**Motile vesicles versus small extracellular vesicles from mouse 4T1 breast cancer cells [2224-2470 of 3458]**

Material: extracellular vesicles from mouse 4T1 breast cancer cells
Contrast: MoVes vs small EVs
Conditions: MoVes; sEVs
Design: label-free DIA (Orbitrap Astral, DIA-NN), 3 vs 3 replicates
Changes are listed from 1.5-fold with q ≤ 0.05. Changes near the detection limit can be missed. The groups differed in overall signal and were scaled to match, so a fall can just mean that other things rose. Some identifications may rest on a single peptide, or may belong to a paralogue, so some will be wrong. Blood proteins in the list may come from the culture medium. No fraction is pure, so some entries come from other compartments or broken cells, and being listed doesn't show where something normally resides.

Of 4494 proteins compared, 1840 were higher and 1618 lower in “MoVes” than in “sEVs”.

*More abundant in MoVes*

| symbol | description | factor |
| --- | --- | --- |
| Hsd17b8 | (3R)-3-hydroxyacyl-CoA dehydrogenase | 4.9× |
| Aup1 | Lipid droplet-regulating VLDL assembly factor AUP1 | 4.9× |
| Ccn2 | CCN family member 2 | 4.9× |
| Eri3 | ERI1 exoribonuclease 3 | 4.9× |
| Emc4 | ER membrane protein complex subunit 4 | 4.9× |
| Pitpnb | Phosphatidylinositol transfer protein beta isoform | 4.9× |
| Alg11 | GDP-Man:Man(3)GlcNAc(2)-PP-Dol alpha-1,2-mannosyltransferase | 4.9× |
| Emp2 | Epithelial membrane protein 2 | 4.8× |
| Cotl1 | Coactosin-like protein | 4.8× |
| Nemp1 | Nuclear envelope integral membrane protein 1 | 4.8× |
| Acp6 | Lysophosphatidic acid phosphatase type 6 | 4.8× |
| Coro1c | Coronin-1C | 4.8× |
| Sorcs2 | VPS10 domain-containing receptor SorCS2 | 4.8× |
| Osmr | Oncostatin-M-specific receptor subunit beta | 4.8× |
| Por | NADPH--cytochrome P450 reductase | 4.8× |
| Grhpr | Glyoxylate reductase/hydroxypyruvate reductase | 4.8× |
| Tctn1 | Tectonic-1 | 4.8× |
| Acyp2 | Acylphosphatase-2 | 4.8× |
| Lclat1 | Lysocardiolipin acyltransferase 1 | 4.8× |
| Atad1 | Outer mitochondrial transmembrane helix translocase | 4.8× |
| Retreg3 | Reticulophagy regulator 3 | 4.8× |
| Cdipt | CDP-diacylglycerol--inositol 3-phosphatidyltransferase | 4.8× |
| Atrn | Attractin | 4.7× |
| Hars1 | Histidine--tRNA ligase, cytoplasmic | 4.7× |
| Slc4a4 | Electrogenic sodium bicarbonate cotransporter 1 | 4.7× |
| Fktn | Ribitol-5-phosphate transferase FKTN | 4.7× |
| Lrfn4 | Leucine-rich repeat and fibronectin type-III domain-containing protein 4 | 4.7× |
| Tagln3 | Transgelin-3 | 4.6× |
| Mgat5 | Alpha-1,6-mannosylglycoprotein 6-beta-N-acetylglucosaminyltransferase A | 4.6× |
| Fam50a | Protein FAM50A | 4.6× |
| Calm1 | Calmodulin-1 | 4.6× |
| Spint1 | Kunitz-type protease inhibitor 1 | 4.6× |
| Hsd11b1 | 11-beta-hydroxysteroid dehydrogenase 1 | 4.6× |
| Prepl | Prolyl endopeptidase-like | 4.6× |
| Dsp | Desmoplakin | 4.6× |
| Trim72 | Tripartite motif-containing protein 72 | 4.6× |
| Tgoln1 | Trans-Golgi network integral membrane protein 1 | 4.6× |
| Cav1 | Caveolin-1 | 4.6× |
| Tmem50b | Transmembrane protein 50B | 4.6× |
| Keap1 | Kelch-like ECH-associated protein 1 | 4.5× |
| Adgrg6 | Adhesion G-protein coupled receptor G6 | 4.5× |
| Tagln2 | Transgelin-2 | 4.5× |
| C1galt1c1 | C1GALT1-specific chaperone 1 | 4.5× |
| Fis1 | Mitochondrial fission 1 protein | 4.5× |
| Lrp12 | Low-density lipoprotein receptor-related protein 12 | 4.5× |
| Sts | Steryl-sulfatase | 4.5× |
| Slc30a6 | Zinc transporter 6 | 4.5× |
| Reep3 | Receptor expression-enhancing protein 3 | 4.5× |
| Tor2a | Torsin-2A | 4.5× |
| Nif3l1 | NIF3-like protein 1 | 4.4× |
| Smo | Protein smoothened | 4.4× |
| Spint2 | Kunitz-type protease inhibitor 2 | 4.4× |
| F11r | Junctional adhesion molecule A | 4.4× |
| Abhd6 | Monoacylglycerol lipase ABHD6 | 4.4× |
| Xpr1 | Solute carrier family 53 member 1 | 4.4× |
| Fdft1 | Squalene synthase | 4.4× |
| Mcoln1 | Mucolipin-1 | 4.4× |
| Gpat4 | Glycerol-3-phosphate acyltransferase 4 | 4.4× |
| Lgmn | Legumain | 4.4× |
| Atrnl1 | Attractin-like protein 1 | 4.4× |
| Slc7a6 | Y+L amino acid transporter 2 | 4.3× |
| Smpd2 | Sphingomyelin phosphodiesterase 2 | 4.3× |
| Pisd | Phosphatidylserine decarboxylase proenzyme, mitochondrial | 4.3× |
| Xylt2 | Xylosyltransferase 2 | 4.3× |
| Lgals8 | Galectin-8 | 4.3× |
| Timm8b | Mitochondrial import inner membrane translocase subunit Tim8 B | 4.3× |
| Mblac2 | Acyl-coenzyme A thioesterase MBLAC2 | 4.3× |
| Cd47 | Leukocyte surface antigen CD47 | 4.3× |
| Noct | Nocturnin | 4.3× |
| Akap7 | A-kinase anchor protein 7 isoform gamma | 4.3× |
| Golt1b | Vesicle transport protein GOT1B | 4.3× |
| Gpi | Glucose-6-phosphate isomerase | 4.3× |
| Plekhg3 | Pleckstrin homology domain-containing family G member 3 | 4.3× |
| Arhgap42 | Rho GTPase-activating protein 42 | 4.3× |
| Sgpl1 | Sphingosine-1-phosphate lyase 1 | 4.2× |
| Adprs | ADP-ribosylhydrolase ARH3 | 4.2× |
| Ctnnbl1 | Beta-catenin-like protein 1 | 4.2× |
| Ust | Uronyl 2-sulfotransferase | 4.2× |
| Megf8 | Multiple epidermal growth factor-like domains protein 8 | 4.2× |
| Cxcl5 | C-X-C motif chemokine 5 | 4.2× |
| Tmem87a | Transmembrane protein 87A | 4.2× |
| Iap | IgE-binding protein | 4.2× |
| Tpm3 | Tropomyosin alpha-3 chain | 4.2× |
| Sirpa | Tyrosine-protein phosphatase non-receptor type substrate 1 | 4.2× |
| M6pr | Cation-dependent mannose-6-phosphate receptor | 4.2× |
| C1galt1 | Glycoprotein-N-acetylgalactosamine 3-beta-galactosyltransferase 1 | 4.2× |
| Npepps | Puromycin-sensitive aminopeptidase | 4.2× |
| Incenp | Inner centromere protein | 4.2× |
| Agpat1 | 1-acyl-sn-glycerol-3-phosphate acyltransferase alpha | 4.2× |
| Slc35a1 | CMP-sialic acid transporter | 4.2× |
| Col8a1 | Collagen alpha-1(VIII) chain | 4.2× |
| Lypla1 | Acyl-protein thioesterase 1 | 4.1× |
| Chchd3 | MICOS complex subunit Mic19 | 4.1× |
| Mien1 | Migration and invasion enhancer 1 | 4.1× |
| Ctdnep1 | CTD nuclear envelope phosphatase 1 | 4.1× |
| Fuca2 | Plasma alpha-L-fucosidase | 4.1× |
| Pls1 | Plastin-1 | 4.1× |
| Tlr4 | Toll-like receptor 4 | 4.1× |
| Rmdn1 | Regulator of microtubule dynamics protein 1 | 4.1× |
| Wdr1 | WD repeat-containing protein 1 | 4.1× |
| Atf6b | Cyclic AMP-dependent transcription factor ATF-6 beta | 4.1× |
| Arl6ip1 | ADP-ribosylation factor-like protein 6-interacting protein 1 | 4.1× |
| Rrbp1 | Ribosome-binding protein 1 | 4.1× |
| Cux1 | Protein CASP | 4.1× |
| Dhx30 | ATP-dependent RNA helicase DHX30 | 4.1× |
| Dnajc5 | DnaJ homolog subfamily C member 5 | 4.1× |
| Map2 | Microtubule-associated protein 2 | 4.1× |
| Igfbp7 | Insulin-like growth factor-binding protein 7 | 4× |
| Polrmt | DNA-directed RNA polymerase, mitochondrial | 4× |
| Plp2 | Proteolipid protein 2 | 4× |
| Dtymk | Thymidylate kinase | 4× |
| Kif23 | Kinesin-like protein KIF23 | 4× |
| Galc | Galactocerebrosidase | 4× |
| Elmod2 | ELMO domain-containing protein 2 | 4× |
| Casd1 | N-acetylneuraminate (7)9-O-acetyltransferase | 4× |
| Gbp1 | Guanylate-binding protein 1 | 4× |
| Meltf | Melanotransferrin | 4× |
| Atp11b | Phospholipid-transporting ATPase IF | 4× |
| Emc8 | ER membrane protein complex subunit 8 | 4× |
| Gbp3 | Guanylate-binding protein 3 | 4× |
| Tnfrsf12a | Tumor necrosis factor receptor superfamily member 12A | 4× |
| Bpnt2 | Golgi-resident adenosine 3',5'-bisphosphate 3'-phosphatase | 3.9× |
| Hal | Histidine ammonia-lyase | 3.9× |
| Fxyd5 | FXYD domain-containing ion transport regulator 5 | 3.9× |

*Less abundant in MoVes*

| symbol | protein name | factor |
| --- | --- | --- |
| Memo1 | Protein MEMO1 | 2.6× |
| Notch2 | Neurogenic locus notch homolog protein 2 | 2.6× |
| Usp47 | Ubiquitin carboxyl-terminal hydrolase 47 | 2.6× |
| G3bp1 | Ras GTPase-activating protein-binding protein 1 | 2.6× |
| Nid1 | Nidogen-1 | 2.6× |
| Lmna | Prelamin-A/C | 2.6× |
| Mpp1 | 55 kDa erythrocyte membrane protein | 2.6× |
| Arl13b | ADP-ribosylation factor-like protein 13B | 2.6× |
| Drg2 | Developmentally-regulated GTP-binding protein 2 | 2.6× |
| Gps1 | COP9 signalosome complex subunit 1 | 2.6× |
| Dctn6 | Dynactin subunit 6 | 2.6× |
| Arf3 | ADP-ribosylation factor 3 | 2.6× |
| Acss2 | Acetyl-coenzyme A synthetase, cytoplasmic | 2.6× |
| Commd2 | COMM domain-containing protein 2 | 2.6× |
| Ric8a | Chaperone Ric-8A | 2.6× |
| Ipo7 | Importin-7 | 2.6× |
| Map2k2 | Dual specificity mitogen-activated protein kinase kinase 2 | 2.6× |
| Strn3 | Striatin-3 | 2.6× |
| Eif2d | Eukaryotic translation initiation factor 2D | 2.6× |
| Cpne2 | Copine-2 | 2.6× |
| Rhob | Rho-related GTP-binding protein RhoB | 2.6× |
| Chmp3 | Charged multivesicular body protein 3 | 2.6× |
| Pkp2 | Plakophilin-2 | 2.6× |
| Mark2 | Serine/threonine-protein kinase MARK2 | 2.6× |
| Slc31a2 | Protein SLC31A2 | 2.6× |
| Ankrd13a | Ankyrin repeat domain-containing protein 13A | 2.6× |
| Tgfbr2 | TGF-beta receptor type-2 | 2.6× |
| Tacc3 | Transforming acidic coiled-coil-containing protein 3 | 2.6× |
| Ctps2 | CTP synthase 2 | 2.6× |
| Cops5 | COP9 signalosome complex subunit 5 | 2.6× |
| Cyfip1 | Cytoplasmic FMR1-interacting protein 1 | 2.5× |
| Ppp1cb | Serine/threonine-protein phosphatase PP1-beta catalytic subunit | 2.5× |
| Pip4k2a | Phosphatidylinositol 5-phosphate 4-kinase type-2 alpha | 2.5× |
| Ephb4 | Ephrin type-B receptor 4 | 2.5× |
| Plek2 | Pleckstrin-2 | 2.5× |
| Fbln2 | Fibulin-2 | 2.5× |
| Phldb1 | Pleckstrin homology-like domain family B member 1 | 2.5× |
| Sf1 | Splicing factor 1 | 2.5× |
| Parp9 | Protein mono-ADP-ribosyltransferase PARP9 | 2.5× |
| Sema3c | Semaphorin-3C | 2.5× |
| Stx4 | Syntaxin-4 | 2.5× |
| Wdfy1 | WD repeat and FYVE domain-containing protein 1 | 2.5× |
| Nudcd1 | NudC domain-containing protein 1 | 2.5× |
| Snx9 | Sorting nexin-9 | 2.5× |
| Frs2 | Fibroblast growth factor receptor substrate 2 | 2.5× |
| Adh5 | Alcohol dehydrogenase class-3 | 2.5× |
| Naa35 | N-alpha-acetyltransferase 35, NatC auxiliary subunit | 2.5× |
| Scrib | Protein scribble homolog | 2.5× |
| Plau | Urokinase-type plasminogen activator | 2.5× |
| Carmil1 | F-actin-uncapping protein LRRC16A | 2.5× |
| Ccz1 | Vacuolar fusion protein CCZ1 homolog | 2.5× |
| Ankrd46 | Ankyrin repeat domain-containing protein 46 | 2.5× |
| Slc6a9 | Sodium- and chloride-dependent glycine transporter 1 | 2.5× |
| Mbtps1 | Membrane-bound transcription factor site-1 protease | 2.5× |
| Wnt7b | Protein Wnt-7b | 2.5× |
| Phpt1 | 14 kDa phosphohistidine phosphatase | 2.5× |
| Ctnnd1 | Catenin delta-1 | 2.5× |
| Map1b | Microtubule-associated protein 1B | 2.5× |
| Usp7 | Ubiquitin carboxyl-terminal hydrolase 7 | 2.5× |
| Osbp | Oxysterol-binding protein 1 | 2.5× |
| Slc16a13 | Monocarboxylate transporter 13 | 2.5× |
| Cavin1 | Caveolae-associated protein 1 | 2.5× |
| Nf1 | Neurofibromin | 2.5× |
| Hspg2 | Basement membrane-specific heparan sulfate proteoglycan core protein | 2.5× |
| Nup93 | Nuclear pore complex protein Nup93 | 2.5× |
| Vta1 | Vacuolar protein sorting-associated protein VTA1 homolog | 2.5× |
| Rnf114 | E3 ubiquitin-protein ligase RNF114 | 2.5× |
| Stx7 | Syntaxin-7 | 2.4× |
| Stx2 | Syntaxin-2 | 2.4× |
| Ptpn6 | Tyrosine-protein phosphatase non-receptor type 6 | 2.4× |
| S100a16 | Protein S100-A16 | 2.4× |
| Snx2 | Sorting nexin-2 | 2.4× |
| Plcd3 | 1-phosphatidylinositol 4,5-bisphosphate phosphodiesterase delta-3 | 2.4× |
| Itgb5 | Integrin beta-5 | 2.4× |
| Fhl3 | Four and a half LIM domains protein 3 | 2.4× |
| Atp7a | Copper-transporting ATPase 1 | 2.4× |
| Fermt2 | Fermitin family homolog 2 | 2.4× |
| G3bp2 | Ras GTPase-activating protein-binding protein 2 | 2.4× |
| Aarsd1 | Alanyl-tRNA editing protein Aarsd1 | 2.4× |
| Usp5 | Ubiquitin carboxyl-terminal hydrolase 5 | 2.4× |
| Ripor1 | Rho family-interacting cell polarization regulator 1 | 2.4× |
| Dmd | Dystrophin | 2.4× |
| Rhou | Rho-related GTP-binding protein RhoU | 2.4× |
| Cpsf1 | Cleavage and polyadenylation specificity factor subunit 1 | 2.4× |
| Myo5a | Unconventional myosin-Va | 2.4× |
| Mkrn1 | E3 ubiquitin-protein ligase makorin-1 | 2.4× |
| Eif6 | Eukaryotic translation initiation factor 6 | 2.4× |
| Psmd8 | 26S proteasome non-ATPase regulatory subunit 8 | 2.4× |
| Sirt2 | NAD-dependent protein deacetylase sirtuin-2 | 2.4× |
| Dnajb2 | DnaJ homolog subfamily B member 2 | 2.4× |
| Exoc3 | Exocyst complex component 3 | 2.4× |
| Tbc1d17 | TBC1 domain family member 17 | 2.4× |
| Tsc22d1 | TSC22 domain family protein 1 | 2.4× |
| Tut7 | Terminal uridylyltransferase 7 | 2.4× |
| Txnl1 | Thioredoxin-like protein 1 | 2.4× |
| Ipo13 | Importin-13 | 2.4× |
| Ppp1r7 | Protein phosphatase 1 regulatory subunit 7 | 2.4× |
| Add3 | Gamma-adducin | 2.4× |
| Aurkb | Aurora kinase B | 2.4× |
| Exoc2 | Exocyst complex component 2 | 2.4× |
| Lrrc40 | Leucine-rich repeat-containing protein 40 | 2.4× |
| Marcksl1 | MARCKS-related protein | 2.4× |
| Dgcr2 | Integral membrane protein DGCR2/IDD | 2.4× |
| Akr1c13 | Aldo-keto reductase family 1 member C13 | 2.4× |
| Rai14 | Ankycorbin | 2.4× |
| Ddx10 | Probable ATP-dependent RNA helicase DDX10 | 2.4× |
| Ppp2r1b | Serine/threonine-protein phosphatase 2A 65 kDa regulatory subunit A beta isoform | 2.4× |
| Pfkfb2 | 6-phosphofructo-2-kinase/fructose-2,6-bisphosphatase 2 | 2.4× |
| Smyd5 | Protein-lysine N-trimethyltransferase SMYD5 | 2.4× |
| Prpf3 | U4/U6 small nuclear ribonucleoprotein Prp3 | 2.4× |
| Kirrel1 | Kin of IRRE-like protein 1 | 2.4× |
| Epb41l4a | Band 4.1-like protein 4A | 2.4× |
| Cwf19l1 | CWF19-like protein 1 | 2.3× |
| Eif3g | Eukaryotic translation initiation factor 3 subunit G | 2.3× |
| Unc5b | Netrin receptor UNC5B | 2.3× |
| Epha4 | Ephrin type-A receptor 4 | 2.3× |
| Src | Proto-oncogene tyrosine-protein kinase Src | 2.3× |
| Taok1 | Serine/threonine-protein kinase TAO1 | 2.3× |
| Stat1 | Signal transducer and activator of transcription 1 | 2.3× |
| Cc2d1b | Coiled-coil and C2 domain-containing protein 1B | 2.3× |
| Mapk9 | Mitogen-activated protein kinase 9 | 2.3× |
| Chml | Rab proteins geranylgeranyltransferase component A 2 | 2.3× |
| Aars1 | Alanine--tRNA ligase, cytoplasmic | 2.3× |